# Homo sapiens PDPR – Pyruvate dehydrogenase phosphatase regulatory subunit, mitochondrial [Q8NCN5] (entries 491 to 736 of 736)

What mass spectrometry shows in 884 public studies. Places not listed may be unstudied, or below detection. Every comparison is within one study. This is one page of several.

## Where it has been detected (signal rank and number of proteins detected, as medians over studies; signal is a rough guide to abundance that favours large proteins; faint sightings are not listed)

ME-1 cells: no. 3100 of 5800 (1 study)
myotubes: no. 2800 of 4800 (1 study)
Burkitt lymphoma tumor: no. 2800 of 4900 (1 study)
ovarian carcinoma: no. 2700 of 4400 (1 study)
iPSC-derived retinal pigment epithelium: no. 3500 of 7600 (1 study)
DLD-1 cells: no. 3600 of 7800 (4 studies, 2500 to 4600)
head and neck squamous cell carcinoma tumor: no. 3900 of 9200 (1 study)
aortic smooth muscle cells: no. 3000 of 5300 (1 study)
cultured adipocytes: no. 3200 of 6000 (1 study)
vertebra bone marrow: no. 3000 of 5400 (1 study)
enteroids: no. 3300 of 6300 (1 study)
brainstem: no. 2600 of 4000 (1 study)
CA1 region of hippocampus: no. 3000 of 5300 (1 study)
cancer-associated fibroblasts: no. 3400 of 6700 (2 studies, 2500 to 4300)
skull: no. 3000 of 5100 (1 study)
HFF cells infected with parasites (Toxoplasma gondii with Homo sapiens): no. 2600 of 4000 (1 study)
pancreatic stroma: no. 3000 of 5300 (1 study)
LPS141 cells: no. 3400 of 6600 (1 study)
iPSC-derived midbrain dopaminergic neurons: no. 3400 of 6800 (2 studies, 3200 to 3700)
CD4+ CAR-T cells: no. 3000 of 5100 (1 study)
MM.1S cells: no. 3300 of 6400 (6 studies, 2100 to 3700)
MDA-MB-231-LM2 cells: no. 3100 of 5600 (1 study)
HPAC cells: no. 3300 of 6100 (1 study)
Hep3B2.1-7 cells: no. 3400 of 6600 (1 study)
HPAF-II cells: no. 3000 of 4900 (1 study)
microglia: no. 3600 of 7200 (1 study)
monocyte-derived mature dendritic cells: no. 2600 of 3800 (1 study)
SKM-1 cells: no. 3300 of 6000 (1 study)
KG-1 cells: no. 3300 of 6000 (1 study)
jejunal enteroids: no. 3500 of 6700 (1 study)
PL-21 cells: no. 3200 of 5700 (1 study)
cholangiocytes: no. 3700 of 7500 (1 study)
jejunal mucosa: no. 3400 of 6400 (1 study)
OCI-AML3 cells: no. 3300 of 6000 (1 study)
patient-derived glioblastoma cells: no. 2800 of 4100 (1 study)
mature monocyte-derived dendritic cells (Homo sapiens with human herpesvirus 2): no. 2700 of 3800 (1 study)
CD8+ CAR-T cells: no. 3400 of 6400 (1 study)
hippocampal graft (Homo sapiens with Mus musculus): no. 3800 of 7600 (1 study)
THP-1 cells (Homo sapiens with Semliki Forest virus): no. 3000 of 4900 (1 study)
monocyte-derived mature dendritic cells (Homo sapiens with Human alphaherpesvirus 1): no. 2700 of 3900 (1 study)
HEK293T cells (Homo sapiens with Severe acute respiratory syndrome coronavirus 2): no. 3200 of 5200 (1 study)
HEK293A cells: no. 2900 of 4400 (1 study)
HAP1 cells: no. 3700 of 7100 (8 studies, middle half 2900 to 4100)
HEK293 Flp-In cells: no. 4000 of 8400 (1 study)
RPTEC/TERT1 cells: no. 2800 of 4000 (1 study)
AC16 cells (Homo sapiens with Severe acute respiratory syndrome coronavirus 2): no. 2900 of 4400 (1 study)
liver: no. 3200 of 5300 (7 studies, 1900 to 4800)
H460 cells: no. 3600 of 6500 (1 study)
colorectal adenoma: no. 3200 of 5200 (2 studies, 3100 to 3300)
HEL92.1.7 cells: no. 3400 of 5800 (1 study)
colorectal tumor: no. 3400 of 6100 (3 studies, 2400 to 3700)
JeKo-1 cells: no. 3300 of 5500 (1 study)
liver sinusoidal endothelial cells: no. 3600 of 6800 (1 study)
liver spheroids: no. 3400 of 5900 (1 study)
pelvis bone marrow: no. 3300 of 5500 (1 study)
SK-BR-3 cells: no. 3300 of 5600 (1 study)
SIG-M5 cells: no. 3400 of 5800 (1 study)
OCI-AML2 cells: no. 3200 of 5200 (2 studies, 2900 to 3500)
carotid atherosclerotic plaque: no. 3000 of 4400 (1 study)
H9 embryonic stem cells: no. 3000 of 4600 (1 study)
lung microvascular endothelial cells: no. 3000 of 4600 (1 study)
HEL cells: no. 3300 of 5500 (1 study)
UT-7 cells: no. 3500 of 5900 (1 study)
skin organoid epidermis: no. 3900 of 7100 (1 study)
perirhinal cortex: no. 3200 of 4900 (1 study)
MFM223 and MDA-MB-231 cells: no. 3800 of 6900 (1 study)
cancer cell lines: no. 3900 of 6900 (2 studies, 3800 to 3900)
HCCLM3 cells: no. 3600 of 5800 (1 study)
transplanted colon organoids: no. 3800 of 6700 (1 study)
renal proximal tubular epithelial cells: no. 4100 of 7500 (1 study)
entorhinal cortex: no. 3300 of 4800 (1 study)
SK-N-SH cells (Homo sapiens with Severe acute respiratory syndrome coronavirus 2): no. 3200 of 4600 (1 study)
EOL-1 cells: no. 3600 of 5900 (1 study)
renal proximal tubular epithelial cells (Homo sapiens with BK polyomavirus): no. 4100 of 7500 (1 study)
IMR-90 cells: no. 4100 of 7500 (1 study)
ML-2 cells: no. 3600 of 5800 (1 study)
RS4;11 cells: no. 3700 of 5800 (1 study)
AMO-1 cells: no. 3500 of 5300 (1 study)
intestinal organoid monolayers (Homo sapiens with microbial community): no. 3800 of 6300 (1 study)
temporal cortex: no. 3500 of 5300 (1 study)
colon goblet cells: no. 4000 of 6800 (1 study)
vertebra: no. 3700 of 5700 (1 study)
OCI-AML5 cells: no. 3800 of 5900 (1 study)
pelvis: no. 3700 of 5400 (1 study)
PLB-985 cells: no. 3900 of 5900 (1 study)
LP-1 cells: no. 4600 of 8100 (1 study)
K029A cells: no. 4200 of 6600 (1 study)
Flp-In 293 cells: no. 4600 of 7700 (1 study)
EGI-1 cells: no. 4000 of 5800 (1 study)
MM6 cells: no. 4100 of 5900 (1 study)
OPM-2 cells: no. 4800 of 8100 (1 study)
colon organoids: no. 4600 of 7500 (1 study)
urothelial cells (Homo sapiens with BK polyomavirus): no. 4700 of 7500 (1 study)
urothelial cells: no. 4700 of 7500 (1 study)

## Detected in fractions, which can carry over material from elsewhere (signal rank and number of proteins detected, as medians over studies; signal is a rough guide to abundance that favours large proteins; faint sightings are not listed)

U2OS cells, mitochondria: no. 190 of 2100 (1 study)
SH-SY5Y cells, mitochondria: no. 290 of 3000 (1 study)
cerebral cortex, sarkosyl-insoluble fraction: no. 350 of 1800 (1 study)
U2OS cells, mitochondrial membranes: no. 500 of 3600 (1 study)
retina, lysis buffer extract: no. 610 of 4400 (1 study)
PC-3 cells, membranes: no. 690 of 4600 (1 study)
metastatic melanoma tissue, extracellular vesicles: no. 920 of 6000 (1 study)
fibroblasts, organelles: no. 970 of 6700 (1 study)
U2OS cells, mitochondria-enriched membranes: no. 750 of 3900 (1 study)
induced pluripotent stem cells, mitochondria-enriched membranes: no. 720 of 3300 (1 study)
HEK293T cells, mitochondria: no. 700 of 2800 (2 studies, 670 to 720)
fibroblasts, organelles (Homo sapiens with Murine respirovirus): no. 1200 of 6700 (1 study)
retina, RIPA buffer extract: no. 1000 of 4600 (1 study)
glioblastoma cells, mitochondria-associated membranes: no. 1300 of 7500 (1 study)
Huh7 cells, cytoplasm: no. 1200 of 5700 (1 study)
brain white matter, myelin: no. 1200 of 4600 (1 study)
HEK293 cells, mitochondria: no. 1400 of 5700 (2 studies, 1300 to 1500)
fibroblasts, nucleus: no. 1500 of 6600 (1 study)
engineered vascular tissue, ECM-enriched extract (guanidine): no. 1700 of 7800 (1 study)
fibroblasts, nucleus (Homo sapiens with Murine respirovirus): no. 1600 of 6600 (1 study)
HCT116 cells, nucleus: no. 1400 of 4700 (1 study)
engineered vascular tissue, soluble extract: no. 2200 of 8100 (1 study)
angular gyrus, sarkosyl-insoluble fraction: no. 2200 of 7500 (1 study)

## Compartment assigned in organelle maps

mitochondrion: U2OS cells, NCI-H1975 cells, Flp-In 293 cells, MRC-5 cells, fibroblasts, HFFF2 cells, HEK293 cells, THP-1 cells, iNeurons, iPSC-CMs, A549 cells

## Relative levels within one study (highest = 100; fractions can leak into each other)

biliary tract cancer cell lines 100, pleura cancer cell lines 91, thyroid cancer cells 69, pancreas cancer cell lines 67, down to haematopoietic and lymphoid cancer cell lines 31
BT-20 cells 100, MDA-MB-157 cells 78, HCC38 cells 77, SUM149PT cells 75, down to CAL-51 cells 52
Kupffer cells 100, hepatic stellate cells 35, liver sinusoidal endothelial cells 22, hepatocytes 9
RKO cells 100, induced pluripotent stem cells 65, HT-29 cells 27
KG-1a cells 100, SET-2 cells 87, Kasumi-1 cells 86, NB4 cells 80, down to Mono-Mac-6 cells 27
A375 cells 100, SK-MEL-1 cells 81, SK-MEL-3 cells 81, RPMI-7951 cells 59, down to SH-4 cells 33
Kasumi-10 cells 100, TALL-104 cells 93, MOLT-13 cells 92, PEER cells 89, down to HPB-ALL cells 40
KYSE-270 cells 100, SU.86.86 cells 72, TT cells 52, COR-L24 cells 1
stromal vascular fraction 100, white adipose tissue 48, adipocytes 33
U2OS cells 100, HCT116 cells 83, RPE1 cells 64, HEK293T cells 44
SNU-182 cells 100, HepG2 cells 77, SNU-387 cells 52, PH5CH hepatocytes 48, down to HuH-6 cells 16
Panc 10.05 cells 100, SW1990 cells 94, AsPC-1 cells 64, PANC-1 cells 53, down to HPAC cells 40
SNU-182 cells 100, HepG2 cells 78, PH5CM-LTb1 cells 62, PH5CH-LTm cells 61, down to Huh-6 cells 17
KURAMOCHI cells 100, SK-OV-3 cells 64, IGROV1 cells 59, OVSAHO cells 56, down to NIH:OVCAR-3 cells 31
fractions of neural stem cells: cytosol 100, whole 89, nucleus 34
fractions of HEK293T cells: REEP5-positive ER membrane vesicles 100, whole 85, microsomes 49
fractions of HEK293T cells: whole 100, SEC61b-positive ER membrane vesicles 68, microsomes 31
fractions of MDA-MB-231 cells: motile vesicles 100, blebbisomes 48, large extracellular vesicles 24, small extracellular vesicles 10

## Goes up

human 1BR3-hTERT immortalized fibroblasts; 6 Gy irradiation (48 h) vs untreated, in PBRM1 knockout cells: 1.5x (n=2)
human A431 epidermoid carcinoma cells; gefitinib (48 h) vs untreated, both with control siRNA: 1.3x (n=3)
human bone marrow-derived mesenchymal stromal cells expanded in culture; adipogenic differentiation (14 days) vs undifferentiated: 2.7x (n=5)
primary human brain microvascular endothelial cells expanded in culture; 100 µM paraquat (24 h) vs untreated: 1.6x (n=3)
human cultured cell line; 17-AAG vs DMSO, in wild-type cells: 2.6x (n=3)
cultured human cells; FBL knockdown vs scrambled control, 96 h: 1.4x (n=3)
cultured human cells; STM METTL3 inhibitor vs DMSO: 1.3x (n=4)
human neocortex-derived neuroepithelial stem cell cultures; 30 days of differentiation vs undifferentiated stem cells: 1.8x (n=3)
human neocortex-derived neuroepithelial stem cell cultures; 60 days of differentiation vs undifferentiated stem cells: 3.1x (n=3)
human neocortex-derived neuroepithelial stem cell cultures; 90 days of differentiation vs undifferentiated stem cells: 3.1x (n=3)
human neocortex-derived neuroepithelial stem cell cultures; 120 days of differentiation vs undifferentiated stem cells: 3.3x (n=2)
laser-microdissected epithelial cells from human fallopian tube lesions and high-grade serous carcinoma; STIL vs FOXJ1-negative epithelium: 2.2x (n=8)
laser-microdissected epithelial cells from human fallopian tube lesions and high-grade serous carcinoma; p53 signature vs FOXJ1-negative epithelium: 2.1x (n=5)
laser-microdissected epithelial cells from human fallopian tube lesions and high-grade serous carcinoma; invasive carcinoma vs FOXJ1-negative epithelium: 1.6x (n=6)
human HCC827 lung adenocarcinoma cells; gefitinib-resistant HCC827/GR vs parental HCC827: 2.7x (n=3)
mitochondria isolated from human HEK293 cells; GTPBP8 knockout vs wild type: 2x (n=3)
human HEK293 wild-type cells; hypoxia (1% O2, 1 week) vs normoxia (21% O2): 2x (n=3)
human HL-60 acute myeloid leukemia cells; venetoclax-azacitidine resistant subline vs parental: 1.5x (n=4)
human HMC3 microglial cells; narciclasine (24 h) vs DMSO: 1.5x (n=3)
human HMC3 microglial cells; Torin2 (24 h) vs DMSO: 2x (n=3)
day-12 induced neurons derived from human H9 embryonic stem cells; ATG12 knockout vs wild type: 1.5x (n=3)
human iPSC-derived cardiomyocytes; day 60 vs day 5 of maturation, wild type: 2.4x (n=3)
human iPSC-derived cardiomyocytes; day 60 vs day 5 of maturation, cTnC D65A mutant: 3x (n=3)
human Ff-I01 iPSCs differentiated into hepatocyte-like cells in 2D culture; day 17 of differentiation vs day 0 iPSCs: 1.9x (n=2)
human Ff-I01 iPSCs differentiated into hepatocyte-like cells in 2D culture; day 21 of differentiation vs day 0 iPSCs: 1.5x (n=3)
human K029A melanoma cells; chronic BRAF-inhibitor resistant vs parental, both DMSO-treated: 3x (n=3)
immortalized human KM155C25 skeletal muscle satellite cells; differentiation day 1 (24 h) vs proliferating myoblasts (day -1): 1.3x (n=3)
immortalized human KM155C25 skeletal muscle satellite cells; differentiation day 2 (48 h) vs proliferating myoblasts (day -1): 1.4x (n=3)
immortalized human KM155C25 skeletal muscle satellite cells; differentiation day 3 (72 h) vs proliferating myoblasts (day -1): 1.5x (n=3)
immortalized human KM155C25 skeletal muscle satellite cells; differentiation day 4 (96 h) vs proliferating myoblasts (day -1): 1.6x (n=3)
human LUHMES cells differentiated towards neurons in culture; day 15 of differentiation vs day 0, wild type: 1.9x (n=3)
human MCF7 breast cancer cells; tamoxifen-resistant (TAMR) cells with 4-hydroxytamoxifen vs parental cells in normal medium: 1.7x (n=3)
human MDA-MB-231 triple-negative breast cancer cells; cisplatin-resistant vs cisplatin-sensitive: 2x (n=3)
human MDA-MB-231 breast cancer cells; palbociclib (7 days) vs DMSO, in serum-containing medium: 1.8x (n=2)
human MDA-MB-231 breast cancer cells; palbociclib (7 days) vs DMSO, serum-free medium for the last 24 h: 1.7x (n=3)
human MDA-MB-231 triple-negative breast cancer cells; radioresistant vs parental (radiosensitive): 1.5x (n=3)
human MM.1S multiple myeloma cells; E14 (1 µM, 18 h) vs DMSO: 1.9x (n=4)
human MOLM-14 acute myeloid leukemia cells; 100 nM crenolanib vs DMSO control: 1.5x (n=3)
human MOLM-14 acute myeloid leukemia cells; crenolanib plus HPI-1 combination vs DMSO control: 1.4x (n=3)
pancreatic cells differentiated in vitro from human embryonic stem cell line HUES8; day 59 duct-like organoids vs day 13 pancreatic progenitors: 1.3x (n=3)
human PaTu-8902 pancreatic cancer cells; 500 nM brequinar (7 days) vs DMSO: 1.5x (n=3)
human PaTu-8902 pancreatic cancer cells; 5 uM brequinar (7 days) vs DMSO: 1.8x (n=3)
human RC-K8 lymphoma cell clones; ZNF217 knockout vs wild type: 1.4x (n=4)
human ReNcell neural stem cells differentiated into neurons; day 3 vs day 0 of neuronal induction, 3D culture: 1.4x (n=2)
human ReNcell neural stem cells differentiated into neurons; day 8 vs day 0 of neuronal induction, 3D culture: 1.6x (n=2)
human ReNcell neural stem cells differentiated into neurons; day 18 vs day 0 of neuronal induction, 3D culture: 1.6x (n=2)
human SH-SY5Y neuroblastoma cells; retinoic acid in 10% FBS for 6 days vs undifferentiated: 1.5x (n=3)
human SH-SY5Y neuroblastoma cells; retinoic acid then retinoic acid plus TPA in 10% FBS for 6 days vs undifferentiated: 1.6x (n=3)
human SH-SY5Y neuroblastoma cells; retinoic acid then retinoic acid plus TPA in 3% FBS for 6 days vs undifferentiated: 1.5x (n=3)
human SH-SY5Y neuroblastoma cells; differentiation for 10 days vs undifferentiated, wild type: 1.6x (n=3)
human SW620 colorectal adenocarcinoma cells vs human SW480 colorectal adenocarcinoma cells; SW620 vs SW480 cells: 1.5x (n=3)
human SW620 colorectal adenocarcinoma cells; Pladienolide B (1.5 nM, 48 h) vs untreated: 1.5x (n=3)
laser-microdissected grey matter of temporal cortex from human post-mortem brain; semantic dementia vs non-demented controls: 1.6x (n=22)
human THP-1 cells; Semliki Forest virus infection vs mock: 2.6x (n=4)
PMA-differentiated human THP-1 macrophages; MVA infection (12 h) vs mock-infected (12 h): 1.5x (n=2)
PMA-differentiated human THP-1 macrophages; MVA infection with cytosine arabinoside (12 h) vs mock-infected (12 h): 1.4x (n=2)
PMA-differentiated human THP-1 macrophages vs human THP-1 cells; PMA-differentiated M0 macrophages vs undifferentiated THP-1 monocytes: 2x (n=3)

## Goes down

human A1847 ovarian cancer cells; thalidomide-degrader-resistant vs parental: 1.6x (n=4)
primary B cells isolated from human peripheral blood and cultured; EBV infection (2 days) vs uninfected: 1.9x (n=3)
primary B cells isolated from human peripheral blood and cultured; EBV infection (4 days) vs uninfected: 3.5x (n=3)
primary B cells isolated from human peripheral blood and cultured; EBV infection (7 days) vs uninfected: 3.9x (n=3)
primary B cells isolated from human peripheral blood and cultured; EBV infection (14 days) vs uninfected: 3.8x (n=3)
primary B cells isolated from human peripheral blood and cultured; EBV infection (28 days) vs uninfected: 3.6x (n=3)
human BT-549 breast cancer cells vs human MCF-10A breast epithelial cells; BT-549 triple-negative breast cancer cells vs non-tumorigenic MCF-10A cells: 3.3x (n=9)
human cerebral organoids derived from stem cells; day 25 vs day 0 of differentiation: 1.3x (n=4)
human cerebral organoids derived from stem cells; day 43 vs day 0 of differentiation: 1.6x (n=4)
human cerebral organoids derived from stem cells; day 70 vs day 0 of differentiation: 1.7x (n=4)
human cerebral organoids derived from stem cells; day 120 vs day 0 of differentiation: 1.6x (n=4)
embryoid bodies differentiated from human hi12 iPSCs vs human hi12 induced pluripotent stem cells; embryoid bodies vs iPSCs: 1.5x (n=3)
embryoid bodies differentiated from human HS980 embryonic stem cells vs human HS980 embryonic stem cells; embryoid body differentiation vs undifferentiated stem cells: 1.3x (n=3)
human HCT116 colorectal cancer cells; CSC-enriched spheroids in serum-free 3D culture vs adherent parental cells in serum-containing medium: 3.5x (n=3)
human HT-29 colorectal adenocarcinoma cells; 25 µM mitragynine (24 h) vs DMSO vehicle: 2.5x (n=5)
human HT-29 colorectal adenocarcinoma cells; 50 µM mitragynine (24 h) vs DMSO vehicle: 1.6x (n=5)
H9 human embryonic stem cells differentiating into induced neurons by NGN2 induction; day 12 vs day 0 of neuronal differentiation: 1.4x (n=2)
human Ff-I01 iPSCs differentiated into hepatocyte-like cells in 2D culture; day 4 of differentiation vs day 0 iPSCs: 2.4x (n=2)
human Ff-I01 iPSCs differentiated into hepatocyte-like cells in 2D culture; day 7 of differentiation vs day 0 iPSCs: 2.2x (n=3)
human Ff-I01 iPSCs differentiated into hepatocyte-like cells in 2D culture; day 9 of differentiation vs day 0 iPSCs: 1.5x (n=3)
lysosomes isolated by Lyso-IP from human K562 CRISPRi cells (total lysosomal extract); MYLIP knockdown vs non-targeting control: 1.6x (n=3)
lysosomes isolated by Lyso-IP from human K562 CRISPRi cells (total lysosomal extract); ATP6V1E1 knockdown vs non-targeting control: 1.3x (n=3)
human LNCaP prostate cancer cells vs human RWPE-1 benign prostate epithelial cells; LNCaP prostate cancer cells vs benign RWPE-1 cells, both in MEM: 1.9x (n=3)
human MDA-MB-231 triple-negative breast cancer cells; TR-57 (150 nM, 48 h) vs DMSO vehicle: 1.8x (n=11)
human MDA-MB-231 breast cancer cells vs human MCF-10A breast epithelial cells; MDA-MB-231 triple-negative breast cancer cells vs non-tumorigenic MCF-10A cells: 3.8x (n=9)
3D neural stem cell spheroids derived from human SBAD2 iPSCs by neural induction vs human SBAD2 induced pluripotent stem cells; day 21 neural stem cells vs day 0 iPSCs: 1.5x (n=5)
human OE33 oesophageal adenocarcinoma cells; radioresistant OE33R vs parental radiosensitive OE33P: 1.7x (n=4)
human RD embryonal rhabdomyosarcoma cells; STAU1 knockdown vs control: 3x (n=3)
tissue-engineered human veins; reconditioning with whole blood vs decellularized: 1.4x (n=15)

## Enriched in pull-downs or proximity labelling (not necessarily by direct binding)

anti-FLAG pull-downs from human BT-12 atypical teratoid rhabdoid tumor cells; 3xFLAG-AMBRA1 pull-down vs 3xFLAG alone: quantified only in BT12 AMBRA1 (n=5)
anti-FLAG pull-downs from human BT-12 atypical teratoid rhabdoid tumor cells; 3xFLAG-AMBRA1 pull-down vs 3xFLAG alone, both with pevonedistat: quantified only in BT12 AMBRA1 inhibitor (n=5)
streptavidin pull-downs of biotinylated proteins from mitochondria of human HEK293 Flp-In T-REx cells expressing BirA* fusions; GTPBP8 S124A-BirA* vs mitochondrial targeting sequence-BirA* control: 2.9x (n=3)
streptavidin pull-downs of biotin-labelled proteins from human HEK293 cells expressing mitochondrial matrix-targeted APEX2; MTS-APEX2 labelling pull-down vs negative control: quantified only in MTS-APEX2 (n=3)

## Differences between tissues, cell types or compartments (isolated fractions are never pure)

Homo sapiens; primary adipocytes vs stromal vascular fraction: 2.9x lower (n=7)
extracellular vesicles isolated by density gradient from postmortem brain tissue of individuals with Alzheimer's disease; density fraction 7 (mitochondria-enriched EVs) vs fraction 4 (endo-lysosomal-enriched EVs): quantified only in Fraction 7 (n=8)
Homo sapiens CD4+ T cells; membrane/organelle fraction vs cytosol, resting cells: 4.2x higher (n=3)
cortical brain tissue of healthy adult humans; isolated cerebral vessels vs bulk cortical tissue: 5x higher (n=4)
Homo sapiens; fibroblasts vs embryonic stem cells: 1.9x lower (n=3)
Homo sapiens; foreskin fibroblasts vs HS980 embryonic stem cells: 1.5x lower (n=3)
Homo sapiens; HCT116 vs HCT15 cells, both with BSA vehicle: 1.9x higher (n=6)
human HEK293T cells expressing cleavable epitope-tagged REEP5; microsomes vs cell lysate: 1.8x lower (n=3)
human HEK293T cells expressing cleavable epitope-tagged SEC61b; microsomes vs cell lysate: 3.5x lower (n=3)
Homo sapiens; HepG2 cells vs PH5CH hepatocytes: 1.5x higher (n=3)
Homo sapiens; HT-29 cells vs iPSCs: 2.4x lower (n=3)
Homo sapiens; hiPS cells vs HEK293 cells, both carrying inducible KRAB-dCas9: 4x higher (n=3)
Homo sapiens; KURAMOCHI vs OVSAHO cells: 1.8x higher (n=6)
Homo sapiens; KURAMOCHI vs NIHOVCAR3 cells: 3x higher (n=6)
Homo sapiens; KURAMOCHI vs CAOV3 cells: 2.3x higher (n=6)
extracellular vesicles from human MDA-MB-231 breast cancer cells; MoVes vs small EVs: 10x higher (n=3)
human neural stem cells; nucleus vs whole cell input: 2.4x lower (n=4)
human neural stem cells; nucleus vs cytosol: 2.8x lower (n=4)
Homo sapiens; RKO cells vs iPSCs: 1.5x higher (n=3)
Homo sapiens; whole adipose tissue vs stromal vascular fraction: 2x lower (n=7)